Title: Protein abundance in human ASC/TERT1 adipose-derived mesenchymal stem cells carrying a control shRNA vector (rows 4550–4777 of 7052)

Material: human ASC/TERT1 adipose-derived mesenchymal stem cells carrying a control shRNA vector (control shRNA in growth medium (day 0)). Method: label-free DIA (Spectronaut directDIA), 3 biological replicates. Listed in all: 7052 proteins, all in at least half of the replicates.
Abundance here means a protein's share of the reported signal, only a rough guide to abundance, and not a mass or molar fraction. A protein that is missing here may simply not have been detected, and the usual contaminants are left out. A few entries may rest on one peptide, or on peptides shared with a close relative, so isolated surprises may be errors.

POMGNT1 (Protein O-linked-mannose beta-1,2-N-acetylglucosaminyltransferase 1) [Q8WZA1]: 9.2 ppm; AP5Z1 (AP-5 complex subunit zeta-1) [O43299]: 9.2 ppm; TSC1 (Hamartin) [Q92574]: 9.2 ppm; TSC2 (Tuberin) [P49815]: 9.2 ppm; RUFY2 (RUN and FYVE domain-containing protein 2) [Q8WXA3]: 9.2 ppm; TRABD (TraB domain-containing protein) [Q9H4I3]: 9.2 ppm; AUH (Methylglutaconyl-CoA hydratase, mitochondrial) [Q13825]: 9.2 ppm; FMNL2 (Formin-like protein 2) [Q96PY5]: 9.2 ppm; NUDT19 (Acyl-coenzyme A diphosphatase NUDT19) [A8MXV4]: 9.2 ppm; RNF113A (E3 ubiquitin-protein ligase RNF113A) [O15541]: 9.2 ppm; TRMT61A (tRNA (adenine(58)-N(1))-methyltransferase catalytic subunit TRMT61A) [Q96FX7]: 9.2 ppm; SIRT5 (NAD-dependent protein deacylase sirtuin-5, mitochondrial) [Q9NXA8]: 9.2 ppm; KIF3B (Kinesin-like protein KIF3B) [O15066]: 9.2 ppm; SPTLC2 (Serine palmitoyltransferase 2) [O15270]: 9.2 ppm.
CHD3 (Chromodomain-helicase-DNA-binding protein 3) [Q12873]: 9.2 ppm; C1GALT1 (Glycoprotein-N-acetylgalactosamine 3-beta-galactosyltransferase 1) [Q9NS00]: 9.1 ppm; FZD2 (Frizzled-2) [Q14332]: 9.1 ppm; JUND (Transcription factor JunD) [P17535]: 9.1 ppm; NPR2 (Atrial natriuretic peptide receptor 2) [P20594]: 9.1 ppm; OAS2 (2'-5'-oligoadenylate synthase 2) [P29728]: 9.1 ppm; BIN3 (Bridging integrator 3) [Q9NQY0]: 9.1 ppm; BCOR (BCL-6 corepressor) [Q6W2J9]: 9.1 ppm; C2orf49 (Ashwin) [Q9BVC5]: 9.1 ppm; CLUH (Clustered mitochondria protein homolog) [O75153]: 9.1 ppm; EIF4E2 (Eukaryotic translation initiation factor 4E type 2) [O60573]: 9.1 ppm; COQ8A (Atypical kinase COQ8A, mitochondrial) [Q8NI60]: 9.1 ppm; NECAP1 (Adaptin ear-binding coat-associated protein 1) [Q8NC96]: 9.1 ppm; ARK2N (Protein ARK2N) [Q96B23]: 9.1 ppm.
POSTN (Periostin) [Q15063]: 9.1 ppm; Mgu (Uroporphyrinogen-III synthase) [P10746]: 9.1 ppm; TMEM70 (Transmembrane protein 70, mitochondrial) [Q9BUB7]: 9.1 ppm; ASCC1 (Activating signal cointegrator 1 complex subunit 1) [Q8N9N2]: 9.1 ppm; MORF4L1 (Mortality factor 4-like protein 1) [Q9UBU8]: 9.1 ppm; VIRMA (Protein virilizer homolog) [Q69YN4]: 9 ppm; KATNA1 (Katanin p60 ATPase-containing subunit A1) [O75449]: 9 ppm; ATG4B (Cysteine protease ATG4B) [Q9Y4P1]: 9 ppm; DHX16 (Pre-mRNA-splicing factor ATP-dependent RNA helicase DHX16) [O60231]: 9 ppm; ZMYM4 (Zinc finger MYM-type protein 4) [Q5VZL5]: 9 ppm; UXS1 (UDP-glucuronic acid decarboxylase 1) [Q8NBZ7]: 9 ppm; PSME3IP1 (PSME3-interacting protein) [Q9GZU8]: 9 ppm; COPRS (Coordinator of PRMT5 and differentiation stimulator) [Q9NQ92]: 9 ppm; UBAP1 (Ubiquitin-associated protein 1) [Q9NZ09]: 9 ppm.
MLST8 (Target of rapamycin complex subunit LST8) [Q9BVC4]: 9 ppm; WDR74 (WD repeat-containing protein 74) [Q6RFH5]: 9 ppm; IRF2BP1 (Interferon regulatory factor 2-binding protein 1) [Q8IU81]: 9 ppm; ANAPC2 (Anaphase-promoting complex subunit 2) [Q9UJX6]: 9 ppm; ABCA5 (Cholesterol transporter ABCA5) [Q8WWZ7]: 9 ppm; MGMT (Methylated-DNA--protein-cysteine methyltransferase) [P16455]: 9 ppm; WDR81 (WD repeat-containing protein 81) [Q562E7]: 9 ppm; ARHGAP21 (Rho GTPase-activating protein 21) [Q5T5U3]: 9 ppm; PBRM1 (Protein polybromo-1) [Q86U86]: 9 ppm; PDZD11 (PDZ domain-containing protein 11) [Q5EBL8]: 9 ppm; HSP90B2P (Putative endoplasmin-like protein) [Q58FF3]: 8.9 ppm; METTL13 (eEF1A lysine and N-terminal methyltransferase) [Q8N6R0]: 8.9 ppm; GSTM4 (Glutathione S-transferase Mu 4) [Q03013]: 8.9 ppm; CHCHD5 (Coiled-coil-helix-coiled-coil-helix domain-containing protein 5) [Q9BSY4]: 8.9 ppm.
AGPAT3 (1-acyl-sn-glycerol-3-phosphate acyltransferase gamma) [Q9NRZ7]: 8.9 ppm; ZFYVE1 (Zinc finger FYVE domain-containing protein 1) [Q9HBF4]: 8.9 ppm; ATPAF1 (ATP synthase mitochondrial F1 complex assembly factor 1) [Q5TC12]: 8.9 ppm; SCRN3 (Secernin-3) [Q0VDG4]: 8.9 ppm; FZD7 (Frizzled-7) [O75084]: 8.9 ppm; CMSS1 (Protein CMSS1) [Q9BQ75]: 8.9 ppm; NOB1 (RNA-binding protein NOB1) [Q9ULX3]: 8.9 ppm; SLC9A7 (Sodium/hydrogen exchanger 7) [Q96T83]: 8.9 ppm; DGUOK (Deoxyguanosine kinase, mitochondrial) [Q16854]: 8.9 ppm; WFS1 (Wolframin) [O76024]: 8.9 ppm; DENND4C (DENN domain-containing protein 4C) [Q5VZ89]: 8.9 ppm; PAMR1 (Inactive serine protease PAMR1) [Q6UXH9]: 8.9 ppm; RAB24 (Ras-related protein Rab-24) [Q969Q5]: 8.9 ppm; KLHL5 (Kelch-like protein 5) [Q96PQ7]: 8.9 ppm.
GLE1 (mRNA export factor GLE1) [Q53GS7]: 8.9 ppm; AZI2 (5-azacytidine-induced protein 2) [Q9H6S1]: 8.9 ppm; NAXD (ATP-dependent (S)-NAD(P)H-hydrate dehydratase) [Q8IW45]: 8.9 ppm; TRUB1 (Pseudouridylate synthase TRUB1) [Q8WWH5]: 8.9 ppm; FRMD4A (FERM domain-containing protein 4A) [Q9P2Q2]: 8.9 ppm; MRPL30 (Large ribosomal subunit protein uL30m) [Q8TCC3]: 8.9 ppm; CEP170B (Centrosomal protein of 170 kDa protein B) [Q9Y4F5]: 8.9 ppm; FAT4 (Protocadherin Fat 4) [Q6V0I7]: 8.8 ppm; NOP53 (Ribosome biogenesis protein NOP53) [Q9NZM5]: 8.8 ppm; CFAP410 (Cilia- and flagella-associated protein 410) [O43822]: 8.8 ppm; TMSB15A/TMSB15B (Thymosin beta-15A) [P0CG34]: 8.8 ppm; C7orf25 (UPF0415 protein C7orf25) [Q9BPX7]: 8.8 ppm; USF2 (Upstream stimulatory factor 2) [Q15853]: 8.8 ppm; WAC (WW domain-containing adapter protein with coiled-coil) [Q9BTA9]: 8.8 ppm.
TAF7 (Transcription initiation factor TFIID subunit 7) [Q15545]: 8.8 ppm; LTBP3 (Latent-transforming growth factor beta-binding protein 3) [Q9NS15]: 8.8 ppm; MGST2 (Microsomal glutathione S-transferase 2) [Q99735]: 8.8 ppm; WWC3 (Protein WWC3) [Q9ULE0]: 8.8 ppm; KDM1A (Lysine-specific histone demethylase 1A) [O60341]: 8.8 ppm; CNOT11 (CCR4-NOT transcription complex subunit 11) [Q9UKZ1]: 8.8 ppm; INTS11 (Integrator complex subunit 11) [Q5TA45]: 8.8 ppm; KIF3A (Kinesin-like protein KIF3A) [Q9Y496]: 8.8 ppm; TRAF2 (TNF receptor-associated factor 2) [Q12933]: 8.8 ppm; PYGO2 (Pygopus homolog 2) [Q9BRQ0]: 8.8 ppm; COX7B (Cytochrome c oxidase subunit 7B, mitochondrial) [P24311]: 8.8 ppm; PMF1 (Polyamine-modulated factor 1) [Q6P1K2]: 8.8 ppm; MARCHF5 (E3 ubiquitin-protein ligase MARCHF5) [Q9NX47]: 8.8 ppm; USP11 (Ubiquitin carboxyl-terminal hydrolase 11) [P51784]: 8.8 ppm.
ALPL (Alkaline phosphatase, tissue-nonspecific isozyme) [P05186]: 8.8 ppm; USP35 (Ubiquitin carboxyl-terminal hydrolase 35) [Q9P2H5]: 8.8 ppm; GASK1B (Golgi-associated kinase 1B) [Q6UWH4]: 8.8 ppm; MRPS18A (Large ribosomal subunit protein mL66) [Q9NVS2]: 8.7 ppm; CDC42EP3 (Cdc42 effector protein 3) [Q9UKI2]: 8.7 ppm; MANBA (Beta-mannosidase) [O00462]: 8.7 ppm; EPC1 (Enhancer of polycomb homolog 1) [Q9H2F5]: 8.7 ppm; SLC30A7 (Zinc transporter 7) [Q8NEW0]: 8.7 ppm; PNPLA8 (Calcium-independent phospholipase A2-gamma) [Q9NP80]: 8.7 ppm; NUBP1 (Cytosolic Fe-S cluster assembly factor NUBP1) [P53384]: 8.7 ppm; OSBPL2 (Oxysterol-binding protein-related protein 2) [Q9H1P3]: 8.7 ppm; PACSIN3 (Protein kinase C and casein kinase substrate in neurons protein 3) [Q9UKS6]: 8.7 ppm; MED22 (Mediator of RNA polymerase II transcription subunit 22) [Q15528]: 8.7 ppm; CC2D1B (Coiled-coil and C2 domain-containing protein 1B) [Q5T0F9]: 8.7 ppm.
GPATCH8 (G patch domain-containing protein 8) [Q9UKJ3]: 8.7 ppm; AGPAT2 (1-acyl-sn-glycerol-3-phosphate acyltransferase beta) [O15120]: 8.7 ppm; CBX4 (E3 SUMO-protein ligase CBX4) [O00257]: 8.7 ppm; PRRC2B (Protein PRRC2B) [Q5JSZ5]: 8.7 ppm; PLSCR1 (Phospholipid scramblase 1) [O15162]: 8.7 ppm; RAP2C (Ras-related protein Rap-2c) [Q9Y3L5]: 8.7 ppm; PARP9 (Protein mono-ADP-ribosyltransferase PARP9) [Q8IXQ6]: 8.7 ppm; SBF2 (Myotubularin-related protein 13) [Q86WG5]: 8.7 ppm; CBLB (E3 ubiquitin-protein ligase CBL-B) [Q13191]: 8.7 ppm; ETFDH (Electron transfer flavoprotein-ubiquinone oxidoreductase, mitochondrial) [Q16134]: 8.6 ppm; GGCX (Vitamin K-dependent gamma-carboxylase) [P38435]: 8.6 ppm; APAF1 (Apoptotic protease-activating factor 1) [O14727]: 8.6 ppm; SMG1 (Serine/threonine-protein kinase SMG1) [Q96Q15]: 8.6 ppm; CHEK2 (Serine/threonine-protein kinase Chk2) [O96017]: 8.6 ppm.
ZNFX1 (NFX1-type zinc finger-containing protein 1) [Q9P2E3]: 8.6 ppm; SLIT1 (Slit homolog 1 protein) [O75093]: 8.6 ppm; MAPKAPK3 (MAP kinase-activated protein kinase 3) [Q16644]: 8.6 ppm; SRGAP2 (SLIT-ROBO Rho GTPase-activating protein 2) [O75044]: 8.6 ppm; DOCK6 (Dedicator of cytokinesis protein 6) [Q96HP0]: 8.6 ppm; NMNAT1 (Nicotinamide/nicotinic acid mononucleotide adenylyltransferase 1) [Q9HAN9]: 8.6 ppm; MROH1 (Maestro heat-like repeat-containing protein family member 1) [Q8NDA8]: 8.6 ppm; NEXMIF (Neurite extension and migration factor) [Q5QGS0]: 8.6 ppm; NCK2 (Cytoplasmic protein NCK2) [O43639]: 8.6 ppm; FBXO30 (F-box only protein 30) [Q8TB52]: 8.6 ppm; TBCEL (Tubulin-specific chaperone cofactor E-like protein) [Q5QJ74]: 8.6 ppm; RGS22 (Regulator of G-protein signaling 22) [Q8NE09]: 8.6 ppm; CREB3L1 (Cyclic AMP-responsive element-binding protein 3-like protein 1) [Q96BA8]: 8.5 ppm; PHRF1 (PHD and RING finger domain-containing protein 1) [Q9P1Y6]: 8.5 ppm.
TENM3 (Teneurin-3) [Q9P273]: 8.5 ppm; TK2 (Thymidine kinase 2, mitochondrial) [O00142]: 8.5 ppm; RARS2 (Probable arginine--tRNA ligase, mitochondrial) [Q5T160]: 8.5 ppm; TMX2 (Thioredoxin-related transmembrane protein 2) [Q9Y320]: 8.5 ppm; SIRT1 (NAD-dependent protein deacetylase sirtuin-1) [Q96EB6]: 8.5 ppm; NHLRC3 (NHL repeat-containing protein 3) [Q5JS37]: 8.5 ppm; METTL3 (N(6)-adenosine-methyltransferase catalytic subunit METTL3) [Q86U44]: 8.5 ppm; TNS2 (Tensin-2) [Q63HR2]: 8.5 ppm; IGF1R (Insulin-like growth factor 1 receptor) [P08069]: 8.5 ppm; SPATS2 (Spermatogenesis-associated serine-rich protein 2) [Q86XZ4]: 8.5 ppm; TNFAIP3 (Tumor necrosis factor alpha-induced protein 3) [P21580]: 8.5 ppm; UNG (Uracil-DNA glycosylase) [P13051]: 8.5 ppm; DNAJC30 (DnaJ homolog subfamily C member 30, mitochondrial) [Q96LL9]: 8.5 ppm; TMEM160 (Transmembrane protein 160) [Q9NX00]: 8.5 ppm.
PLEKHF1 (Pleckstrin homology domain-containing family F member 1) [Q96S99]: 8.5 ppm; NCS1 (Neuronal calcium sensor 1) [P62166]: 8.5 ppm; SIRT2 (NAD-dependent protein deacetylase sirtuin-2) [Q8IXJ6]: 8.5 ppm; MTFR1 (Mitochondrial fission regulator 1) [Q15390]: 8.5 ppm; FCHSD2 (F-BAR and double SH3 domains protein 2) [O94868]: 8.5 ppm; POLR1E (DNA-directed RNA polymerase I subunit RPA49) [Q9GZS1]: 8.5 ppm; PTCD1 (Pentatricopeptide repeat-containing protein 1, mitochondrial) [O75127]: 8.5 ppm; MRPS11 (Small ribosomal subunit protein uS11m) [P82912]: 8.5 ppm; SGPL1 (Sphingosine-1-phosphate lyase 1) [O95470]: 8.5 ppm; FAM120C (Constitutive coactivator of PPAR-gamma-like protein 2) [Q9NX05]: 8.5 ppm; ERMP1 (Endoplasmic reticulum metallopeptidase 1) [Q7Z2K6]: 8.4 ppm; TIMM10B (Mitochondrial import inner membrane translocase subunit Tim10 B) [Q9Y5J6]: 8.4 ppm; TPRKB (EKC/KEOPS complex subunit TPRKB) [Q9Y3C4]: 8.4 ppm; TP53BP2 (Apoptosis-stimulating of p53 protein 2) [Q13625]: 8.4 ppm.
DGKA (Diacylglycerol kinase alpha) [P23743]: 8.4 ppm; UST (Uronyl 2-sulfotransferase) [Q9Y2C2]: 8.4 ppm; BNIP2 (BCL2/adenovirus E1B 19 kDa protein-interacting protein 2) [Q12982]: 8.4 ppm; IDUA (Alpha-L-iduronidase) [P35475]: 8.4 ppm; NCOA7 (Nuclear receptor coactivator 7) [Q8NI08]: 8.4 ppm; HIRIP3 (HIRA-interacting protein 3) [Q9BW71]: 8.4 ppm; NCALD (Neurocalcin-delta) [P61601]: 8.4 ppm; ATG4A (Cysteine protease ATG4A) [Q8WYN0]: 8.4 ppm; HYCC1 (Hyccin) [Q9BYI3]: 8.4 ppm; GALNT10 (Polypeptide N-acetylgalactosaminyltransferase 10) [Q86SR1]: 8.4 ppm; CCDC127 (Coiled-coil domain-containing protein 127) [Q96BQ5]: 8.4 ppm; ZFP36L1 (mRNA decay activator protein ZFP36L1) [Q07352]: 8.4 ppm; COG2 (Conserved oligomeric Golgi complex subunit 2) [Q14746]: 8.4 ppm; ANKRD28 (Serine/threonine-protein phosphatase 6 regulatory ankyrin repeat subunit A) [O15084]: 8.4 ppm.
TMT1B (Thiol S-methyltransferase TMT1B) [Q6UX53]: 8.4 ppm; TERT (Telomerase reverse transcriptase) [O14746]: 8.4 ppm; UBE2G2 (Ubiquitin-conjugating enzyme E2 G2) [P60604]: 8.4 ppm; RASA2 (Ras GTPase-activating protein 2) [Q15283]: 8.4 ppm; APBB1 (Amyloid beta precursor protein binding family B member 1) [O00213]: 8.4 ppm; SNRPGP15/SNRPG (Putative small nuclear ribonucleoprotein G-like protein 15) [A8MWD9]: 8.4 ppm; TEP1 (Telomerase protein component 1) [Q99973]: 8.4 ppm; ACBD6 (Acyl-CoA-binding domain-containing protein 6) [Q9BR61]: 8.4 ppm; STX16 (Syntaxin-16) [O14662]: 8.4 ppm; ARL6IP6 (ADP-ribosylation factor-like protein 6-interacting protein 6) [Q8N6S5]: 8.4 ppm; SIRPA (Tyrosine-protein phosphatase non-receptor type substrate 1) [P78324]: 8.3 ppm; GGA2 (ADP-ribosylation factor-binding protein GGA2) [Q9UJY4]: 8.3 ppm; STAG1 (Cohesin subunit SA-1) [Q8WVM7]: 8.3 ppm; TMA16 (Translation machinery-associated protein 16) [Q96EY4]: 8.3 ppm.
TENT5A (Terminal nucleotidyltransferase 5A) [Q96IP4]: 8.3 ppm; SYNE2 (Nesprin-2) [Q8WXH0]: 8.3 ppm; OSBPL11 (Oxysterol-binding protein-related protein 11) [Q9BXB4]: 8.3 ppm; PSMB10 (Proteasome subunit beta type-10) [P40306]: 8.3 ppm; ARID1A (AT-rich interactive domain-containing protein 1A) [O14497]: 8.3 ppm; ELOVL1 (Very long chain fatty acid elongase 1) [Q9BW60]: 8.3 ppm; GOLM2 (Protein GOLM2) [Q6P4E1]: 8.3 ppm; SPRYD3 (SPRY domain-containing protein 3) [Q8NCJ5]: 8.3 ppm; ANKLE2 (Ankyrin repeat and LEM domain-containing protein 2) [Q86XL3]: 8.3 ppm; CPEB4/CPEB2 (Cytoplasmic polyadenylation element-binding protein 4) [Q17RY0]: 8.3 ppm; POLR3K (DNA-directed RNA polymerase III subunit RPC10) [Q9Y2Y1]: 8.3 ppm; OS9 (Protein OS-9) [Q13438]: 8.3 ppm; COX16 (Cytochrome c oxidase assembly protein COX16 homolog, mitochondrial) [Q9P0S2]: 8.3 ppm; SLC30A6 (Zinc transporter 6) [Q6NXT4]: 8.3 ppm.
B3GALT6 (Beta-1,3-galactosyltransferase 6) [Q96L58]: 8.3 ppm; PLXNA3 (Plexin-A3) [P51805]: 8.3 ppm; NOL11 (Nucleolar protein 11) [Q9H8H0]: 8.2 ppm; ANAPC1 (Anaphase-promoting complex subunit 1) [Q9H1A4]: 8.2 ppm; LARP6 (La-related protein 6) [Q9BRS8]: 8.2 ppm; WRAP53 (Telomerase Cajal body protein 1) [Q9BUR4]: 8.2 ppm; VPS37B (Vacuolar protein sorting-associated protein 37B) [Q9H9H4]: 8.2 ppm; F8A1 (40-kDa huntingtin-associated protein) [P23610]: 8.2 ppm; SMIM20 (Small integral membrane protein 20) [Q8N5G0]: 8.2 ppm; MKRN1 (E3 ubiquitin-protein ligase makorin-1) [Q9UHC7]: 8.2 ppm; USP13 (Ubiquitin carboxyl-terminal hydrolase 13) [Q92995]: 8.2 ppm; CCDC80 (Coiled-coil domain-containing protein 80) [Q76M96]: 8.2 ppm; DCUN1D2 (DCN1-like protein 2) [Q6PH85]: 8.2 ppm; SYDE1 (Rho GTPase-activating protein SYDE1) [Q6ZW31]: 8.2 ppm.
TNRC6B (Trinucleotide repeat-containing gene 6B protein) [Q9UPQ9]: 8.2 ppm; CD99L2 (CD99 antigen-like protein 2) [Q8TCZ2]: 8.2 ppm; COMMD6 (COMM domain-containing protein 6) [Q7Z4G1]: 8.2 ppm; ZNF706 (Zinc finger protein 706) [Q9Y5V0]: 8.2 ppm.